Title: Equus caballus NFS1 cysteine desulfurase (NFS1)

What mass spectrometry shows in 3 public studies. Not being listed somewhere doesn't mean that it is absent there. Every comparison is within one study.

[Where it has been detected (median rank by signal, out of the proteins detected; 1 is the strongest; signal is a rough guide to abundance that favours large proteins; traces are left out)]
• left ventricle; #660 of 3600 (2 studies, 640 to 690)
• right ventricle; #820 of 4600 (1 study)
• right atrium; #810 of 3900 (2 studies, 770 to 840)
• left atrium; #790 of 3100 (3 studies, 670 to 970)